## pca-6 – Proteasome subunit alpha type, Neurospora crassa

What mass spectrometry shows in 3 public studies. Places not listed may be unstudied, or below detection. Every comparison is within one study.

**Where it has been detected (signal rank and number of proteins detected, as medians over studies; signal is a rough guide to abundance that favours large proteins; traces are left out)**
* cultured cells — rank 580 of 3200 (2 studies, 520 to 640)
* conidia — rank 650 of 3600 (1 study)
* mycelium — rank 660 of 3600 (1 study)